## Proteins labelled near 45S pre-rRNA by FISH+ proximity labelling in fixed human cultured cells

FISH+ combines RNA fluorescence in situ hybridization with proximity labelling. Probes are hybridized to a chosen RNA in fixed, permeabilized cells, and a peroxidase brought to the probe biotinylates nearby proteins, which are then captured on streptavidin and identified by mass spectrometry. Here the target is the 45S ribosomal RNA precursor, which is transcribed and processed in the nucleolus, and its labelled proteins are compared with control pull-downs.

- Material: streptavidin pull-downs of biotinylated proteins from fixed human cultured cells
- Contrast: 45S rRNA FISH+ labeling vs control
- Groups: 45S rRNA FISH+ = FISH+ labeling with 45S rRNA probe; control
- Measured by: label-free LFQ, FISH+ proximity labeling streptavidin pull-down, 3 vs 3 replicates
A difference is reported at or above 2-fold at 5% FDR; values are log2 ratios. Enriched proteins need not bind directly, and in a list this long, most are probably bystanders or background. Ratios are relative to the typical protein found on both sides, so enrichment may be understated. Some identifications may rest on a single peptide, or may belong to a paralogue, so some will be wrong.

Of 1320 proteins tested, 286 were enriched.

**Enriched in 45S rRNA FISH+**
gene,description,log2 ratio,same direction in,q
PHF3,PHD finger protein 3,+5.7,3/3,2e-05
ATXN2L,Ataxin-2-like protein,+4.4,3/3,0.0001
NUP210,Nuclear pore membrane glycoprotein 210,+4.3,3/3,3e-05
DDX24,ATP-dependent RNA helicase DDX24,+4.1,3/3,7e-06
NOC3L,Nucleolar complex protein 3 homolog,+4.1,3/3,7e-06
CHD4,Chromodomain-helicase-DNA-binding protein 4,+4.1,3/3,0.0003
WDR36,WD repeat-containing protein 36,+4.1,3/3,7e-06
RANBP2,E3 SUMO-protein ligase RanBP2,+4.1,3/3,7e-06
TOP2A,DNA topoisomerase 2-alpha,+4.0,3/3,1e-05
FTSJ3,pre-rRNA 2'-O-ribose RNA methyltransferase FTSJ3,+4.0,3/3,7e-06
SMARCA5,SWI/SNF-related matrix-associated actin-dependent regulator of chromatin subfamily A member 5,+4.0,3/3,2e-05
PDCD11,Protein RRP5 homolog,+3.9,3/3,9e-06
RRBP1/CGN,Ribosome-binding protein 1,+3.9,3/3,9e-06
NUMA1,Nuclear mitotic apparatus protein 1,+3.8,3/3,2e-05
DDX46,Probable ATP-dependent RNA helicase DDX46,+3.7,3/3,0.0001
GNL2,Nucleolar GTP-binding protein 2,+3.5,3/3,2e-05
KTN1,Kinectin,+3.5,3/3,2e-05
RRP12,RRP12-like protein,+3.5,3/3,7e-06
RBM25,RNA-binding protein 25,+3.4,3/3,0.0003
DDX18,ATP-dependent RNA helicase DDX18,+3.4,3/3,7e-06
NAT10,RNA cytidine acetyltransferase,+3.3,3/3,8e-06
MSH6,DNA mismatch repair protein Msh6,+3.3,3/3,4e-05
PUM3,Pumilio homolog 3,+3.3,3/3,0.0003
NUP214,Nuclear pore complex protein Nup214,+3.3,3/3,4e-05
NOP14,Nucleolar protein 14,+3.2,3/3,0.0004
RECQL,ATP-dependent DNA helicase Q1,+3.2,3/3,3e-05
WNK1/WNK3/WNK2/…,Serine/threonine-protein kinase WNK1,+3.1,3/3,4e-05
SUPT16H,FACT complex subunit SPT16,+3.1,3/3,7e-06
SRRM2,Serine/arginine repetitive matrix protein 2,+3.1,3/3,8e-06
CNOT1,CCR4-NOT transcription complex subunit 1,+3.1,3/3,1e-05
CALD1/PPFIA2/PPFIA1,Caldesmon,+3.0,3/3,0.002
MAP4,Microtubule-associated protein 4,+3.0,3/3,7e-05
SPTAN1,"Spectrin alpha chain, non-erythrocytic 1",+3.0,3/3,0.009
TCOF1,Treacle protein,+2.9,3/3,0.003
HEATR1,HEAT repeat-containing protein 1,+2.9,3/3,8e-06
RAD50,DNA repair protein RAD50,+2.7,3/3,0.0003
FAU,Ubiquitin-like FUBI-ribosomal protein eS30 fusion protein,+2.7,3/3,2e-05
PRRC2C,Protein PRRC2C,+2.7,3/3,0.004
TOP1/TOP1MT,DNA topoisomerase 1,+2.6,3/3,9e-06
ITPRID2,Protein ITPRID2,+2.6,3/3,0.002
GALNT2/GALNT4/GALNT5,Polypeptide N-acetylgalactosaminyltransferase 2,+2.6,3/3,7e-05
DBN1,Drebrin,+2.6,3/3,0.0004
SMC3,Structural maintenance of chromosomes protein 3,+2.6,3/3,0.0003
SPTBN1/SPTB,"Spectrin beta chain, non-erythrocytic 1",+2.5,3/3,0.007
MYOF,Myoferlin,+2.5,3/3,0.0009
ATP2A2/ATP2A1/ATP2A3,Sarcoplasmic/endoplasmic reticulum calcium ATPase 2,+2.5,3/3,8e-06
NUP160,Nuclear pore complex protein Nup160,+2.5,3/3,0.0004
LARP1/LARP1B,La-related protein 1,+2.4,3/3,0.0001
ASPH,Aspartyl/asparaginyl beta-hydroxylase,+2.4,3/3,5e-05
MYO1C,Unconventional myosin-Ic,+2.4,3/3,0.01
USP24,Ubiquitin carboxyl-terminal hydrolase 24,+2.4,3/3,0.002
NOP58,Nucleolar protein 58,+2.3,3/3,7e-06
DKC1,H/ACA ribonucleoprotein complex subunit DKC1,+2.3,3/3,1e-05
EBNA1BP2,Probable rRNA-processing protein EBP2,+2.3,3/3,5e-05
SRP72,Signal recognition particle subunit SRP72,+2.2,3/3,1e-05
CDC5L,Cell division cycle 5-like protein,+2.2,3/3,0.0006
H1-4/H1-3/H1-6,Histone H1.4,+2.2,3/3,0.0002
DDX27,Probable ATP-dependent RNA helicase DDX27,+2.2,3/3,1e-05
MYBBP1A,Myb-binding protein 1A,+2.2,3/3,7e-06
DIAPH1,Protein diaphanous homolog 1,+2.2,3/3,0.02
RBBP6,E3 ubiquitin-protein ligase RBBP6,+2.2,3/3,4e-05
NCKAP1,Nck-associated protein 1,+2.2,3/3,0.0003
DDX21,Nucleolar RNA helicase 2,+2.2,3/3,8e-06
SUPT5H,Transcription elongation factor SPT5,+2.1,3/3,0.002
PRPF6,Pre-mRNA-processing factor 6,+2.1,3/3,0.0004
NOP2,28S rRNA (cytosine(4447)-C(5))-methyltransferase,+2.1,3/3,2e-05
SRPK1,SRSF protein kinase 1,+2.1,3/3,0.0001
HSPA4L,Heat shock 70 kDa protein 4L,+2.1,3/3,0.001
SERBP1,SERPINE1 mRNA-binding protein 1,+2.1,3/3,0.001
NPM1,Nucleophosmin,+2.1,3/3,0.0008
EIF5B,Eukaryotic translation initiation factor 5B,+2.1,3/3,2e-05
TRIM28,Transcription intermediary factor 1-beta,+2.0,3/3,0.002
SLC3A2,Amino acid transporter heavy chain SLC3A2,+2.0,3/3,0.001
GTPBP4,GTP-binding protein 4,+2.0,3/3,1e-05
NCLN,BOS complex subunit NCLN,+2.0,3/3,0.0008
UTP18,U3 small nucleolar RNA-associated protein 18 homolog,+2.0,3/3,0.0005
PDE3A/PDE3B,"cGMP-inhibited 3',5'-cyclic phosphodiesterase 3A",+2.0,3/3,0.0007
ADGRE5,Adhesion G protein-coupled receptor E5,+2.0,3/3,0.001
COPA,Coatomer subunit alpha,+2.0,3/3,0.0001
HP1BP3,Heterochromatin protein 1-binding protein 3,+2.0,3/3,9e-05
SMU1,WD40 repeat-containing protein SMU1,+2.0,3/3,0.0003
MYH9/MYH11/ACIN1,Myosin-9,+2.0,3/3,0.0003
SF3B2,Splicing factor 3B subunit 2,+2.0,3/3,0.001
AP2A1,AP-2 complex subunit alpha-1,+2.0,3/3,0.0004
GAPVD1,GTPase-activating protein and VPS9 domain-containing protein 1,+2.0,3/3,0.0001
TSR1,Pre-rRNA-processing protein TSR1 homolog,+2.0,3/3,0.0004
HSPBP1,Hsp70-binding protein 1,+1.9,3/3,0.006
NOMO1/NOMO3/NOMO2,BOS complex subunit NOMO1,+1.9,3/3,0.0003
RDX,Radixin,+1.9,3/3,5e-05
STAT3,Signal transducer and activator of transcription 3,+1.9,3/3,0.0002
KHSRP,Far upstream element-binding protein 2,+1.9,3/3,0.0006
STT3B,Dolichyl-diphosphooligosaccharide--protein glycosyltransferase subunit STT3B,+1.9,3/3,5e-05
NOP56,Nucleolar protein 56,+1.9,3/3,3e-05
CUL4B,Cullin-4B,+1.8,3/3,9e-05
ATP1A1/ATP1A3/ATP1A2/…,Sodium/potassium-transporting ATPase subunit alpha-1,+1.8,3/3,0.001
SURF4,Surfeit locus protein 4,+1.8,3/3,4e-05
COPB1,Coatomer subunit beta,+1.8,3/3,2e-05
HSPH1,Heat shock protein 105 kDa,+1.8,3/3,6e-05
SLC16A1,Monocarboxylate transporter 1,+1.8,3/3,0.003
CLPTM1L,Lipid scramblase CLPTM1L,+1.8,3/3,2e-05
LMNA,Prelamin-A/C,+1.8,3/3,1e-05
SNRNP200,U5 small nuclear ribonucleoprotein 200 kDa helicase,+1.8,3/3,5e-05
PELP1,"Proline-, glutamic acid- and leucine-rich protein 1",+1.8,3/3,0.001
ROCK2,Rho-associated protein kinase 2,+1.8,3/3,0.003
EPPK1,Epiplakin,+1.8,3/3,0.009
PALLD,Palladin,+1.8,3/3,0.006
SLC16A3,Monocarboxylate transporter 4,+1.8,3/3,0.001
PTPN11,Tyrosine-protein phosphatase non-receptor type 11,+1.7,3/3,0.001
PLEC,Plectin,+1.7,3/3,0.002
PRPF8,Pre-mRNA-processing-splicing factor 8,+1.7,3/3,2e-05
FLNB,Filamin-B,+1.7,3/3,0.003
TBL3,Transducin beta-like protein 3,+1.7,3/3,0.0003
ADAR,Double-stranded RNA-specific adenosine deaminase,+1.7,3/3,0.0006
DIS3,Exosome complex exonuclease RRP44,+1.7,3/3,0.0003
TNPO3,Transportin-3,+1.7,3/3,0.0005
SSRP1,FACT complex subunit SSRP1,+1.7,3/3,4e-05
HTATSF1,17S U2 SnRNP complex component HTATSF1,+1.7,3/3,0.0005
NUP98,Nuclear pore complex protein Nup98-Nup96,+1.7,3/3,4e-05
SEPTIN9,Septin-9,+1.6,3/3,0.02
NUP93,Nuclear pore complex protein Nup93,+1.6,3/3,0.0004
SH3PXD2B,SH3 and PX domain-containing protein 2B,+1.6,3/3,0.005
PRKDC,DNA-dependent protein kinase catalytic subunit,+1.6,3/3,1e-05
INPPL1/INPP5D,"Phosphatidylinositol 3,4,5-trisphosphate 5-phosphatase 2",+1.6,3/3,0.006
PARP1,Poly [ADP-ribose] polymerase 1,+1.6,3/3,3e-05
UBAP2L,Ubiquitin-associated protein 2-like,+1.6,2/2,0.001
COPB2,Coatomer subunit beta',+1.6,3/3,0.0004
CLTC/CLTCL1,Clathrin heavy chain 1,+1.6,3/3,0.0001
ZFR,Zinc finger RNA-binding protein,+1.6,3/3,0.002
FLNA,Filamin-A,+1.6,3/3,0.001
GTF2I,General transcription factor II-I,+1.6,3/3,0.0004
GEMIN5,Gem-associated protein 5,+1.6,3/3,0.004
NUP107,Nuclear pore complex protein Nup107,+1.6,3/3,0.001
LMO7,LIM domain only protein 7,+1.6,3/3,0.002
COPG1,Coatomer subunit gamma-1,+1.6,3/3,0.001
FAM120A/FAM120A2P,Constitutive coactivator of PPAR-gamma-like protein 1,+1.6,3/3,0.001
SMC4,Structural maintenance of chromosomes protein 4,+1.6,3/3,5e-05
EFTUD2,116 kDa U5 small nuclear ribonucleoprotein component,+1.5,3/3,0.001
SMC1A,Structural maintenance of chromosomes protein 1A,+1.5,3/3,0.0005
LMNB1,Lamin-B1,+1.5,3/3,7e-05
AHNAK/NRIP1,Neuroblast differentiation-associated protein AHNAK,+1.5,3/3,0.02
SEPTIN6,Septin-6,+1.5,3/3,0.002
SLC1A5,Neutral amino acid transporter B(0),+1.5,3/3,0.0007
HUWE1,E3 ubiquitin-protein ligase HUWE1,+1.5,3/3,0.0002
WDR12,Ribosome biogenesis protein WDR12,+1.5,3/3,0.002
EIF3A,Eukaryotic translation initiation factor 3 subunit A,+1.5,3/3,8e-05
TFRC,Transferrin receptor protein 1,+1.5,3/3,4e-05
ITGB1,Integrin beta-1,+1.5,3/3,0.005
WDR43,WD repeat-containing protein 43,+1.5,3/3,0.0003
NUP153,Nuclear pore complex protein Nup153,+1.5,3/3,0.008
DHX15,ATP-dependent RNA helicase DHX15,+1.5,3/3,5e-05
ADNP,Activity-dependent neuroprotector homeobox protein,+1.5,3/3,0.007
USP7,Ubiquitin carboxyl-terminal hydrolase 7,+1.5,3/3,0.002
DAB2,Disabled homolog 2,+1.5,3/3,0.0002
ABCF1,ATP-binding cassette sub-family F member 1,+1.5,3/3,7e-05
SF3B1,Splicing factor 3B subunit 1,+1.5,3/3,0.0003
ESYT1,Extended synaptotagmin-1,+1.5,3/3,0.0005
MYO1E/MYO1F,Unconventional myosin-Ie,+1.5,3/3,0.0005
DCTN1,Dynactin subunit 1,+1.5,3/3,0.001
RPN1,Dolichyl-diphosphooligosaccharide--protein glycosyltransferase subunit 1,+1.5,3/3,4e-05
NRDC,Nardilysin,+1.5,3/3,0.0007
SF3B3,Splicing factor 3B subunit 3,+1.4,3/3,0.0004
SLC2A1,"Solute carrier family 2, facilitated glucose transporter member 1",+1.4,3/3,0.01
AGPS,"Alkyldihydroxyacetonephosphate synthase, peroxisomal",+1.4,3/3,0.0004
RBM39/RBM23,RNA-binding protein 39,+1.4,3/3,0.0002
USP9X/USP9Y,Ubiquitin carboxyl-terminal hydrolase 9X,+1.4,3/3,0.0008
GCN1,Stalled ribosome sensor GCN1,+1.4,3/3,0.0005
CAD,Multifunctional protein CAD,+1.4,3/3,4e-05
XRCC5,X-ray repair cross-complementing protein 5,+1.4,3/3,3e-05
SACM1L,Phosphatidylinositol-3-phosphatase SAC1,+1.4,3/3,0.0007
MCM5,DNA replication licensing factor MCM5,+1.4,3/3,0.0003
NCL,Nucleolin,+1.4,3/3,0.0001
KIF5B/KIF5C/KIF5A,Kinesin-1 heavy chain,+1.4,3/3,0.0006
XPO7,Exportin-7,+1.4,3/3,0.005
PES1,Pescadillo homolog,+1.4,3/3,4e-05
TECR,Very-long-chain enoyl-CoA reductase,+1.4,3/3,0.0006
GMPS,GMP synthase [glutamine-hydrolyzing],+1.3,3/3,0.003
SEC24C,Protein transport protein Sec24C,+1.3,3/3,0.0007
LUC7L2,Putative RNA-binding protein Luc7-like 2,+1.3,3/3,0.05
SUB1,Activated RNA polymerase II transcriptional coactivator p15,+1.3,3/3,0.004
VASP,Vasodilator-stimulated phosphoprotein,+1.3,2/2,0.007
PDS5A,Sister chromatid cohesion protein PDS5 homolog A,+1.3,3/3,0.05
CTTN,Src substrate cortactin,+1.3,3/3,0.0009
PDLIM5,PDZ and LIM domain protein 5,+1.3,3/3,0.001
SLC7A5,Large neutral amino acids transporter small subunit 1,+1.3,3/3,0.007
NUP155,Nuclear pore complex protein Nup155,+1.3,3/3,0.0003
INF2,Inverted formin-2,+1.2,3/3,0.004
DHCR24,Delta(24)-sterol reductase,+1.2,3/3,0.0008
GSPT1,Eukaryotic peptide chain release factor GTP-binding subunit ERF3A,+1.2,3/3,0.003
CYFIP1/CYFIP2,Cytoplasmic FMR1-interacting protein 1,+1.2,3/3,0.001
COLGALT1,Procollagen galactosyltransferase 1,+1.2,3/3,0.0006
SUMO1/SUMO1P1,Small ubiquitin-related modifier 1,+1.2,3/3,0.005
RER1,Protein RER1,+1.2,3/3,0.0007
ACSL3,Fatty acid CoA ligase Acsl3,+1.2,3/3,0.001
DHX9,ATP-dependent RNA helicase A,+1.2,3/3,0.0005
RPL36,Large ribosomal subunit protein eL36,+1.2,3/3,0.004
NCAPD2,Condensin complex subunit 1,+1.2,3/3,0.001
RPN2,Dolichyl-diphosphooligosaccharide--protein glycosyltransferase subunit 2,+1.2,3/3,0.0002
SEC31A,Protein transport protein Sec31A,+1.2,3/3,0.0002
ALG1,Chitobiosyldiphosphodolichol beta-mannosyltransferase,+1.2,3/3,0.0005
UBR4,E3 ubiquitin-protein ligase UBR4,+1.2,3/3,0.0004
NCBP1,Nuclear cap-binding protein subunit 1,+1.2,3/3,0.002
SUMO2/SUMO4,Small ubiquitin-related modifier 2,+1.2,3/3,0.004
MCM6,DNA replication licensing factor MCM6,+1.2,3/3,0.0004
CUL4A,Cullin-4A,+1.2,3/3,0.007
XRCC6,X-ray repair cross-complementing protein 6,+1.2,3/3,7e-05
PLEKHA5,Pleckstrin homology domain-containing family A member 5,+1.2,3/3,0.03
HSD17B4,Peroxisomal multifunctional enzyme type 2,+1.2,3/3,0.02
MCM3,DNA replication licensing factor MCM3,+1.2,3/3,0.0005
BCAP31,B-cell receptor-associated protein 31,+1.1,3/3,0.001
DYNC1H1,Cytoplasmic dynein 1 heavy chain 1,+1.1,3/3,0.0002
NUDCD1,NudC domain-containing protein 1,+1.1,3/3,0.004
MAGED2/MAGED1/TRO,Melanoma-associated antigen D2,+1.1,3/3,0.0008
GART,Trifunctional purine biosynthetic protein adenosine-3,+1.1,3/3,0.0002
TLN1,Talin-1,+1.1,3/3,0.0007
YIPF5,Protein YIPF5,+1.1,3/3,0.0004
ARIH1,E3 ubiquitin-protein ligase ARIH1,+1.1,3/3,0.02
USO1,General vesicular transport factor p115,+1.1,3/3,0.002
ZC3HAV1,Zinc finger CCCH-type antiviral protein 1,+1.1,3/3,0.001
XPO1,Exportin-1,+1.1,3/3,0.0001
RPL4,Large ribosomal subunit protein uL4,+1.1,3/3,0.003
MCM2,DNA replication licensing factor MCM2,+1.1,3/3,0.0008
PSMD1,26S proteasome non-ATPase regulatory subunit 1,+1.1,3/3,0.005
TBL2,Transducin beta-like protein 2,+1.1,3/3,0.001
ACTN1,Alpha-actinin-1,+1.0,3/3,0.02
AP1G1,AP-1 complex subunit gamma-1,+1.0,3/3,0.04
IQGAP1,Ras GTPase-activating-like protein IQGAP1,+1.0,3/3,0.005
TMEM43,Transmembrane protein 43,+1.0,3/3,0.001
FASN,Fatty acid synthase,+1.0,3/3,0.0001
ILF3,Interleukin enhancer-binding factor 3,+1.0,3/3,0.001
DDOST,Dolichyl-diphosphooligosaccharide--protein glycosyltransferase 48 kDa subunit,+1.0,3/3,0.0005
PSMD3,26S proteasome non-ATPase regulatory subunit 3,+1.0,3/3,0.002
SPCS2,Signal peptidase complex subunit 2,+1.0,2/2,0.007
PLAA,Phospholipase A-2-activating protein,+1.0,3/3,0.0002
DDB1,DNA damage-binding protein 1,+1.0,3/3,0.0004
MCM7,DNA replication licensing factor MCM7,+1.0,3/3,0.001
ACTN4,Alpha-actinin-4,+1.0,3/3,0.02
RNPEP,Aminopeptidase B,+1.0,3/3,0.001
HYOU1,Hypoxia up-regulated protein 1,+1.0,3/3,0.005

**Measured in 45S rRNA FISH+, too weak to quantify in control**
symbol,name,replicates detected
TUT4,Terminal uridylyltransferase 4,3/3
RSL1D1,Ribosomal L1 domain-containing protein 1,3/3
LRRFIP1,Leucine-rich repeat flightless-interacting protein 1,3/3
SURF6,Surfeit locus protein 6,3/3
U2SURP,U2 snRNP-associated SURP motif-containing protein,3/3
STT3A,Dolichyl-diphosphooligosaccharide--protein glycosyltransferase subunit STT3A,3/3
TPM3,Tropomyosin alpha-3 chain,3/3
SON,Protein SON,3/3
MKI67,Proliferation marker protein Ki-67,3/3
CLPTM1,Putative lipid scramblase CLPTM1,3/3
DDX54,ATP-dependent RNA helicase DDX54,3/3
PTGES,Prostaglandin E synthase,3/3
ACIN1,Apoptotic chromatin condensation inducer in the nucleus,3/3
EIF4B,Eukaryotic translation initiation factor 4B,3/3
NACA/NACA4P,"Nascent polypeptide-associated complex subunit alpha, muscle-specific form",3/3
NIPBL,Nipped-B-like protein,3/3
RFC1,Replication factor C subunit 1,3/3
CEBPZ,CCAAT/enhancer-binding protein zeta,3/3
CHORDC1,Cysteine and histidine-rich domain-containing protein 1,3/3
POP1,Ribonucleases P/MRP protein subunit POP1,3/3
RUFY1,RUN and FYVE domain-containing protein 1,3/3
NOC2L,Nucleolar complex protein 2 homolog,3/3
STAG2/STAG3/STAG1,Cohesin subunit SA-2,3/3
LLPH,Protein LLP homolog,3/3
EMC1,ER membrane protein complex subunit 1,3/3
U2AF1/U2AF1L4,Splicing factor U2AF 35 kDa subunit,3/3
LUC7L3,Luc7-like protein 3,3/3
TPM4,Tropomyosin alpha-4 chain,3/3
TXLNA,Alpha-taxilin,3/3
REXO4,RNA exonuclease 4,3/3
RNF213,E3 ubiquitin-protein ligase RNF213,3/3
KIF21A/KIF21B,Kinesin-like protein KIF21A,3/3
DNAJC21,DnaJ homolog subfamily C member 21,3/3
KIF23,Kinesin-like protein KIF23,3/3
SLC12A7,Solute carrier family 12 member 7,3/3
MTREX,Exosome RNA helicase MTR4,3/3
MBOAT7,Membrane-bound acylglycerophosphatidylinositol O-acyltransferase MBOAT7,3/3
WNT5A,Protein Wnt-5a,3/3
TPM2/TPM1,Tropomyosin beta chain,3/3
PUS7,Pseudouridylate synthase 7 homolog,3/3
DDX56,Probable ATP-dependent RNA helicase DDX56,3/3
EIF2B4,Translation initiation factor eIF2B subunit delta,3/3
THOC2,THO complex subunit 2,3/3
NOL9,Polynucleotide 5'-hydroxyl-kinase NOL9,3/3
GPRC5A,Retinoic acid-induced protein 3,3/3
TBC1D10B,TBC1 domain family member 10B,3/3
SRRM1,Serine/arginine repetitive matrix protein 1,3/3
PSIP1,PC4 and SFRS1-interacting protein,3/3

Many of the enriched proteins are ribosome-biogenesis and small-subunit processome factors, such as NOC3L, WDR36, PDCD11, NOP14, NOP58, RRP12, DDX18, DDX24, NAT10 and FTSJ3, along with the nucleolar proteins RSL1D1, SURF6 and Ki-67, which fits labelling in the nucleolus. Some cytoskeletal and membrane proteins also rise, including kinectin and tropomyosins, and these may reflect diffuse labelling rather than true proximity to the RNA.